## Galacturonosyltransferase 8 (GAUT8) in Arabidopsis thaliana [Q9LSG3]

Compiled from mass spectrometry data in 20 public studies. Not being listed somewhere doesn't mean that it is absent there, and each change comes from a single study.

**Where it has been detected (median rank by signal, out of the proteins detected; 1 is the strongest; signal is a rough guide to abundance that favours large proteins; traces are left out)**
- leaf trichomes  rank 600 of 940 (1 study)
- seedling  rank 2000 of 5000 (5 studies, 1400 to 2800)
- leaf  rank 1900 of 3800 (2 studies, 1800 to 2000)
- cultured cells  rank 1800 of 3100 (2 studies)
- mature pollen  rank 2100 of 3700 (1 study)
- root  rank 2600 of 5700 (4 studies, 2200 to 3800)
- shoot  rank 2500 of 5300 (2 studies, 2000 to 3000)
- whole plant  rank 2800 of 6200 (3 studies, 2600 to 4300)
- leaf epidermis (Arabidopsis thaliana with Fusarium graminearum)  rank 2300 of 3600 (1 study)

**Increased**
- 10 mM KNO3 vs 1 mM KNO3, in Col-0 wild type — roots of 11-day-old Arabidopsis thaliana seedlings — 1.6x (n=4)
- proUBQ10::sfGFP-MfnG (OMY-producing) vs wild type — shoots of 14-day-old Arabidopsis thaliana seedlings grown on MS Gelzan plates — 1.5x (n=3)

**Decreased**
- imbibed (48 h) vs after-ripened seeds, monosomal fraction — seeds of Arabidopsis thaliana accession Cvi-0 — 3x (n=3)
- Cvi-0 vs Col-0, imbibed seeds, polysomal fraction — seeds of Arabidopsis thaliana accession Cvi-0 vs seeds of Arabidopsis thaliana accession Col-0 — 6.8x (n=3)